Title: Tc00.1047053506945.200, Mago nashi-like protein, putative, Trypanosoma cruzi

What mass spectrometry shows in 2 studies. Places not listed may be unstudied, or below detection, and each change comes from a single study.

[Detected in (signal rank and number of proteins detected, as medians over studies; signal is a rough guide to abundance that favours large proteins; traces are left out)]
• epimastigotes — no. 860 of 7500 (1 study)
• amastigotes — no. 1400 of 4700 (1 study)
• trypomastigotes — no. 1500 of 3400 (1 study)
• cultured cells (Trypanosoma cruzi with Rattus norvegicus) — no. 2000 of 3100 (1 study)

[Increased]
• amastigotes vs epimastigotes, in Trypanosoma cruzi Sylvio X10 amastigotes purified from infected H9-C2 cardiomyocyte cultures vs Trypanosoma cruzi Sylvio X10 epimastigotes from axenic culture: 2.3-fold (n=4)
• cell-derived trypomastigotes vs epimastigotes, in Trypanosoma cruzi Sylvio X10 cell culture-derived trypomastigotes from infected H9-C2 cardiomyocyte cultures vs Trypanosoma cruzi Sylvio X10 epimastigotes from axenic culture: 1.9-fold (n=4)